## Proteome of sucrose-secreting Synechocystis sp. PCC 6803 in liquid culture at two light intensities, day 9

Synechocystis sp. PCC 6803 is a unicellular cyanobacterium widely used as a photosynthetic production host. The strain here, SL21, is engineered to make and export sucrose. Cells were grown in liquid culture at either 50 or 15 µmol photons m-2 s-1 and harvested on day 9 of cultivation, then lysed whole for proteomics.

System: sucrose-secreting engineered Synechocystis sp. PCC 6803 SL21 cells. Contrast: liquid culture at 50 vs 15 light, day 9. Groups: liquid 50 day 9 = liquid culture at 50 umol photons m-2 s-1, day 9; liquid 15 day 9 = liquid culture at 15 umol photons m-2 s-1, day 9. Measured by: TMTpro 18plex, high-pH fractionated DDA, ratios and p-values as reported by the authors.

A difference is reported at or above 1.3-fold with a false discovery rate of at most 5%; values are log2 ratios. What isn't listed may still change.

Of 1071 proteins tested, 58 were higher and 74 lower in “liquid 50 day 9” than in “liquid 15 day 9”.

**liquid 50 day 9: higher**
- pstS, Phosphate-binding protein; +3.9, q=0.0002
- sbpA, Sulfate-binding protein; +2.8, q=0.002
- pdxJ, Pyridoxine 5'-phosphate synthase; +2.0, q=1e-06
- pstB1, Phosphate import ATP-binding protein PstB 1; +1.8, q=0.04
- slr1704, Slr1704 protein; +1.7, q=0.04
- sll1461, Sll1461 protein; +1.5, q=6e-06
- cysA, Sulfate/thiosulfate import ATP-binding protein CysA; +1.5, q=0.0001
- rplF, Large ribosomal subunit protein uL6; +1.3, q=0.0006
- slr0769, Slr0769 protein; +1.2, q=0.0001
- sll0742, Sll0742 protein; +1.2, q=2e-09
- ssl1918, Ssl1918 protein; +1.1, q=0.05
- sll1298, Putative carboxymethylenebutenolidase; +1.1, q=0.002
- ahcY, Adenosylhomocysteinase; +1.1, q=2e-07
- slr1900, Slr1900 protein; +1.1, q=0.003
- ilvB, Acetolactate synthase; +0.9, q=0.04
- thrC, Threonine synthase; +0.9, q=4e-05
- ssl2296, Putative pterin-4-alpha-carbinolamine dehydratase; +0.9, q=0.0001
- slr1259, Slr1259 protein; +0.9, q=0.002
- ssl2595, Ssl2595 protein; +0.9, q=2e-06
- slr0361, Uncharacterized RNA pseudouridine synthase slr0361; +0.9, q=2e-06
- slr0586, Slr0586 protein; +0.8, q=0.004
- lpxD, UDP-3-O-acylglucosamine N-acyltransferase; +0.8, q=0.006
- sll1062, Sll1062 protein; +0.7, q=0.01
- rnd, Ribonuclease D; +0.7, q=7e-05
- phaB, Acetoacetyl-CoA reductase; +0.7, q=9e-07
- adk2, Adenylate kinase 2; +0.7, q=6e-06
- ureA, Urease subunit gamma; +0.7, q=4e-05
- raf1, RuBisCO accumulation factor 1; +0.7, q=0.002
- sll0395, phosphoglycerate mutase (2,3-diphosphoglycerate-dependent); +0.6, q=0.0003
- sll0518, Sll0518 protein; +0.6, q=2e-07
- slr0192, Slr0192 protein; +0.6, q=0.0007
- purF, Amidophosphoribosyltransferase; +0.6, q=0.02
- fbp, Fructose-1,6-bisphosphatase class 1; +0.6, q=0.02
- kdpB, Potassium-transporting ATPase ATP-binding subunit; +0.6, q=9e-05
- hpcE, 5-oxo-1,2,5-tricarboxilic-3-penten acid decarboxilase/isomer; +0.6, q=0.0001
- sll0185, Sll0185 protein; +0.6, q=0.01
- glyA, Serine hydroxymethyltransferase; +0.6, q=0.0003
- ccmM, Carboxysome assembly protein CcmM; +0.6, q=0.004
- ccmP, Carboxysome shell protein CcmP; +0.6, q=3e-06
- ilvE, Probable branched-chain-amino-acid aminotransferase; +0.5, q=0.05
- deoC, Deoxyribose-phosphate aldolase; +0.5, q=0.006
- sll0995, Sll0995 protein; +0.5, q=1e-07
- nhaS1, Low-affinity Na(+)/H(+) antiporter NhaS1; +0.5, q=0.03
- pilJ, PilJ protein; +0.5, q=0.002
- sll0740, Sll0740 protein; +0.5, q=0.0008
- sll1390, Sll1390 protein; +0.5, q=0.003
- folE, GTP cyclohydrolase 1; +0.5, q=0.0001
- icd, Isocitrate dehydrogenase [NADP]; +0.5, q=3e-05
- slr1853, Slr1853 protein; +0.5, q=0.02
- sll0103, Uncharacterized protein sll0103; +0.5, q=2e-05
- sll1289, Sll1289 protein; +0.5, q=1e-06
- ycf23, Ycf23 protein; +0.5, q=0.002
- pyk1, Pyruvate kinase 1; +0.4, q=0.0002
- slr1251, Peptidyl-prolyl cis-trans isomerase slr1251; +0.4, q=0.005
- ispD, 2-C-methyl-D-erythritol 4-phosphate cytidylyltransferase; +0.4, q=2e-06
- slr1949, Thylakoid membrane protein slr1949; +0.4, q=3e-05
- asnS, Asparagine--tRNA ligase; +0.4, q=0.01
- sll1682, Alanine dehydrogenase; +0.4, q=0.002

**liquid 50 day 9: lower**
- sll1863, Sll1863 protein; -2.6, q=0.005
- ssr3402, Uncharacterized protein ssr3402; -2.5, q=2e-05
- sll0293, Sll0293 protein; -2.4, q=0.001
- sll1835, Sll1835 protein; -2.3, q=4e-05
- anmK, Anhydro-N-acetylmuramic acid kinase; -2.1, q=0.0004
- sll1549, Sll1549 protein; -2.1, q=0.0008
- sll0630, Sll0630 protein; -2.0, q=9e-08
- slr0731, Slr0731 protein; -1.7, q=0.004
- futA2, Iron uptake protein A2; -1.5, q=4e-05
- ctpB, Carboxyl-terminal protease; -1.5, q=0.03
- sll1734, Sll1734 protein; -1.4, q=0.0005
- sll0588, Sll0588 protein; -1.4, q=0.001
- pth, Peptidyl-tRNA hydrolase; -1.4, q=0.001
- sll0997, Probable thylakoid lumen protein sll0997; -1.3, q=0.0001
- slr0575, Thylakoid membrane protein slr0575; -1.3, q=0.002
- slr2141, Methylenetetrahydrofolate reductase; -1.3, q=0.0004
- rimM, Ribosome maturation factor RimM; -1.2, q=0.03
- hisC, Histidinol-phosphate aminotransferase; -1.2, q=1e-05
- ssr2406, Ssr2406 protein; -1.2, q=8e-07
- petE, Plastocyanin; -1.2, q=0.02
- slr1340, Slr1340 protein; -1.2, q=3e-06
- rpmI, Large ribosomal subunit protein bL35; -1.1, q=0.02
- sll1757, Sll1757 protein; -1.0, q=0.006
- sll0443, Sll0443 protein; -1.0, q=1e-06
- futA1, Iron uptake protein A1; -1.0, q=0.03
- ftsH4, ATP-dependent zinc metalloprotease FtsH 4; -0.9, q=0.002
- slr0815, Slr0815 protein; -0.9, q=0.04
- sll1021, Flotillin family inner membrane protein sll1021; -0.8, q=6e-06
- slr1533, Slr1533 protein; -0.8, q=0.03
- frmA, S-(hydroxymethyl)glutathione dehydrogenase; -0.8, q=2e-05
- cpcD, Phycobilisome 8.9 kDa linker polypeptide, phycocyanin-associated, rod; -0.8, q=0.001
- ssr5009, Uncharacterized protein; -0.8, q=0.001
- ndhI, NAD(P)H-quinone oxidoreductase subunit I; -0.7, q=4e-05
- slr1161, Slr1161 protein; -0.7, q=2e-05
- slr0637, Slr0637 protein; -0.7, q=0.007
- trpE, Anthranilate synthase component 1; -0.7, q=0.02
- ssl5113, Uncharacterized protein; -0.7, q=5e-05
- pqqE, Protease; -0.7, q=1e-06
- rfbB, UDP-glucuronate decarboxylase; -0.7, q=0.006
- petC2, Cytochrome b6-f complex iron-sulfur subunit 2; -0.7, q=0.05
- slr0226, Slr0226 protein; -0.7, q=0.0009
- sll0524, Sll0524 protein; -0.6, q=0.0003
- sll1459, Putative 5'-nucleotidase alr3139; -0.6, q=0.005
- ssl6023, Ssl6023 protein; -0.6, q=0.0002
- folB, Probable dihydroneopterin aldolase; -0.6, q=0.003
- slr0211, Slr0211 protein; -0.6, q=0.004
- sll1830, Sll1830 protein; -0.6, q=0.04
- slr5110, HTH cro/C1-type domain-containing protein; -0.6, q=0.03
- tatA, Sec-independent protein translocase protein TatA; -0.6, q=0.003
- slr1821, Putative zinc metalloprotease slr1821; -0.6, q=0.02
- pilM, Membrane protein; -0.6, q=2e-07
- ssl5095, Antitoxin; -0.6, q=2e-09
- sll1699, Extracellular solute-binding protein; -0.6, q=4e-06
- cynS, Cyanate hydratase; -0.5, q=0.01
- dtd3, D-aminoacyl-tRNA deacylase; -0.5, q=0.04
- slr1686, Slr1686 protein; -0.5, q=4e-05
- cpcS1, Chromophore lyase CpcS/CpeS 1; -0.5, q=0.003
- purL, Phosphoribosylformylglycinamidine synthase subunit PurL; -0.5, q=0.04
- dnaX, DNA-directed DNA polymerase; -0.5, q=0.02
- slr5087, Slr5087 protein; -0.5, q=0.002
- sll0381, Sll0381 protein; -0.5, q=0.02
- ssl8028, Ssl8028 protein; -0.4, q=8e-05
- slr2144, Slr2144 protein; -0.4, q=0.03
- secD, Protein translocase subunit SecD; -0.4, q=0.04
- slr1826, Slr1826 protein; -0.4, q=0.009
- glnH/glnP, Glutamine-binding periplasmic protein/glutamine transport system permease protein; -0.4, q=9e-06
- slr1203, Slr1203 protein; -0.4, q=0.003
- frdA, succinate dehydrogenase; -0.4, q=3e-06
- slr1334, Slr1334 protein; -0.4, q=0.003
- ssl0410, Ssl0410 protein; -0.4, q=4e-05
- slr1590, Slr1590 protein; -0.4, q=0.004
- sll0180, Sll0180 protein; -0.4, q=7e-06
- slr0208, peptidylprolyl isomerase; -0.4, q=4e-06
- slr1944, Slr1944 protein; -0.4, q=0.001

The phosphate-binding protein PstS, the phosphate transporter ATPase PstB1, the sulfate-binding protein SbpA and the sulfate importer ATPase CysA are among the proteins most raised under the brighter light. This fits faster-growing cultures beginning to run short of phosphate and sulfate. Plastocyanin and the iron-uptake proteins FutA1 and FutA2 are lower under the brighter light.